**Cap1 (Adenylyl cyclase-associated protein 1), Rattus norvegicus**

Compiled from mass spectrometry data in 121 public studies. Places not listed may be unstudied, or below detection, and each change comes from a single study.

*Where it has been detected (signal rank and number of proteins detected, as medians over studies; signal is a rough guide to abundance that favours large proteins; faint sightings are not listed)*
• thymus [rank 17 of 3800 (1 study)]
• spleen [rank 62 of 2600 (1 study)]
• cardiac fibroblasts [rank 85 of 2800 (1 study)]
• INS-1E cells [rank 140 of 6300 (2 studies, 140 to 150)]
• NR8383 cells [rank 120 of 3700 (2 studies, 110 to 120)]
• spermatids [rank 140 of 4200 (1 study)]
• Sertoli cells [rank 160 of 4400 (1 study)]
• lung [rank 170 of 5100 (3 studies, 160 to 280)]
• INS-1 cells [rank 170 of 5000 (1 study)]
• skin [rank 70 of 780 (1 study)]
• neurointermediate lobe of pituitary [rank 220 of 7400 (2 studies, 200 to 240)]
• colon [rank 110 of 1800 (1 study)]
• medial amygdala [rank 180 of 4500 (1 study)]
• spermatocytes [rank 180 of 4300 (1 study)]
• frontal cortex [rank 210 of 5800 (2 studies, 78 to 340)]
• lateral septum [rank 170 of 3800 (1 study)]
• cochlea [rank 140 of 2000 (1 study)]
• NR8383 macrophages [rank 110 of 1300 (1 study)]
• INS-1 832/13 cells [rank 200 of 3200 (1 study)]
• ovary [rank 180 of 2400 (1 study)]
• astrocytes [rank 170 of 2200 (2 studies, 110 to 240)]
• cortical neurons [rank 220 of 3300 (2 studies, 180 to 260)]
• visual cortex [rank 170 of 1900 (1 study)]
• primitive heart tube [rank 380 of 7100 (1 study)]
• hippocampus [rank 290 of 4000 (11 studies, middle half 190 to 390)]
• trigeminal ganglion [rank 320 of 4800 (1 study)]
• brain [rank 270 of 3200 (9 studies, middle half 200 to 400)]
• cardiomyocytes [rank 280 of 3500 (4 studies, 190 to 610)]
• C6 cells [rank 160 of 1100 (2 studies, 130 to 190)]
• cardiomyocyte-neuron co-culture [rank 260 of 2500 (1 study)]
• spinal cord [rank 420 of 6200 (3 studies, 420 to 830)]
• testis [rank 300 of 3000 (4 studies, 160 to 390)]
• neocortex [rank 320 of 3300 (1 study)]
• heart primordium [rank 480 of 7200 (1 study)]
• PC12 cells [rank 350 of 3600 (3 studies, 330 to 520)]
• nucleus accumbens [rank 460 of 5900 (2 studies, 240 to 680)]
• prostate [rank 370 of 3900 (1 study)]
• left atrium [rank 470 of 5600 (1 study)]
• cerebellar white matter [rank 450 of 4900 (1 study)]
• submandibular gland [rank 460 of 4700 (1 study)]
• intestinal fluid [rank 150 of 480 (1 study)]
• bone marrow mesenchymal stromal cells [rank 580 of 7300 (1 study)]
• right atrium [rank 520 of 5700 (1 study)]
• glomerulus [rank 550 of 6200 (1 study)]
• cerebellum molecular layer [rank 500 of 5100 (1 study)]
• heart ventricle [rank 330 of 2100 (1 study)]
• bronchoalveolar lavage fluid [rank 260 of 1100 (1 study)]
• retina [rank 240 of 690 (1 study)]
• cerebral cortex [rank 570 of 3900 (1 study)]
• oligodendrocyte precursor cells [rank 530 of 3400 (1 study)]
• medial prefrontal cortex [rank 620 of 4500 (1 study)]
• right ventricle [rank 560 of 3200 (2 studies, 550 to 560)]
• cultured neuronal cells [rank 790 of 6300 (1 study)]
• left ventricle [rank 760 of 5400 (1 study)]
• kidney [rank 660 of 4000 (6 studies, 430 to 880)]
• liver [rank 590 of 3000 (14 studies, middle half 520 to 690)]
• RCS cells [rank 700 of 3400 (1 study)]
• kidney tubules [rank 960 of 5900 (1 study)]
• ependymal cells [rank 440 of 1100 (1 study)]
• spinal dorsal horn [rank 540 of 1700 (1 study)]
• periodontal ligament [rank 330 of 600 (1 study)]
• atrial cardiomyocytes [rank 880 of 4400 (1 study)]
• heart [rank 850 of 4000 (11 studies, middle half 750 to 1200)]
• skeletal muscle [rank 710 of 2600 (2 studies, 580 to 830)]
• heart left ventricle [rank 830 of 3300 (4 studies, 650 to 1300)]
• R28 cells [rank 970 of 4200 (1 study)]
• primary hepatocytes [rank 710 of 2200 (1 study)]
• biotube graft [rank 730 of 1600 (1 study)]
• blood [rank 720 of 1400 (1 study)]
• urine [rank 950 of 1900 (1 study)]
• plantaris muscle [rank 750 of 1100 (1 study)]
• muscle [rank 1000 of 1400 (1 study)]

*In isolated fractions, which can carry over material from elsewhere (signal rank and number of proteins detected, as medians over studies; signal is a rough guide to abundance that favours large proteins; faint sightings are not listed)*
• INS-1E cells, cytoplasm [rank 53 of 6800 (1 study)]
• frontal cortex, synaptosomes [rank 84 of 6700 (1 study)]
• cultured neurons, membranes [rank 90 of 2300 (1 study)]
• prefrontal cortex, synaptosol [rank 69 of 850 (1 study)]
• prefrontal cortex, cytosol [rank 86 of 1200 (2 studies, 85 to 86)]
• NR8383 macrophages, culture medium [rank 61 of 540 (1 study)]
• prefrontal cortex, non-synaptic mitochondria [rank 86 of 960 (1 study)]
• striatum, membranes [rank 140 of 2400 (1 study)]
• NR8383 cells, culture medium [rank 59 of 450 (1 study)]
• hippocampus, synaptoneurosomes [rank 200 of 3800 (1 study)]
• cultured neuronal cells, culture medium [rank 200 of 2900 (1 study)]
• juxtamedullary renal cortex, depleted of abundant proteins [rank 220 of 1500 (1 study)]
• C6 cells, culture medium [rank 140 of 630 (1 study)]
• neonatal ventricular myocytes, culture medium [rank 150 of 620 (1 study)]
• outer renal cortex, depleted of abundant proteins [rank 230 of 1500 (1 study)]
• prefrontal cortex, synaptosomes [rank 260 of 1800 (1 study)]
• L6 myoblasts, membranes [rank 530 of 6200 (1 study)]
• hippocampus, synaptosomes [rank 330 of 2100 (1 study)]
• PC12 cells, culture medium [rank 290 of 1600 (2 studies, 210 to 370)]
• right ventricle, mitochondria [rank 500 of 2500 (1 study)]
• liver, microsomes [rank 1200 of 5400 (1 study)]

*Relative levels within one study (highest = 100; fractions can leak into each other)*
• spleen 100, brain 57, lung 52, testis 49, down to skeletal muscle 7
• lung 100, testis 89, kidney 61, skeletal muscle 48
• testis 100, brain 80, kidney 63, liver 49
• fractions of INS-1E cells: cytoplasm 100, whole 26, nucleus 1, membranes 1

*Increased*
• Tbx18 transduction vs GFP transduction — neonatal rat ventricular myocytes in culture — 1.7-fold (n=5)

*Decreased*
• 3 days of differentiation vs undifferentiated myoblasts — membrane-enriched fraction of rat L6 myoblast cell line differentiated into myotubes — 1.7-fold (n=3)
• 7-day myotubes vs undifferentiated myoblasts — membrane-enriched fraction of rat L6 myoblast cell line differentiated into myotubes — 2.1-fold (n=3)

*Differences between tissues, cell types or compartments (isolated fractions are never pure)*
• brain vs liver — Rattus norvegicus — 1.6-fold higher (n=3)
• cardiac fibroblasts vs cardiomyocytes — Rattus norvegicus — 2-fold higher (n=3)
• cytoplasm vs total lysate — Rattus norvegicus INS-1E cells — 2.7-fold higher (n=3)
• membrane fraction vs total lysate — Rattus norvegicus INS-1E cells — 47-fold lower (n=3)
• nucleus vs total lysate — Rattus norvegicus INS-1E cells — 38-fold lower (n=3)
• tubules vs glomeruli, after ex vivo perifusion — Rattus norvegicus — 2.1-fold lower (n=3)
• liver vs brain — Rattus norvegicus — 3.2-fold lower (n=8, technical repeats)
• lung vs kidney — Rattus norvegicus — 1.5-fold higher (n=4)
• skeletal muscle vs liver, both fresh frozen — Rattus norvegicus — 2.7-fold lower (n=4)
• testis vs liver, both fresh frozen — Rattus norvegicus — 2.3-fold higher (n=4)
• testis vs liver — Rattus norvegicus — 2.3-fold higher (n=3)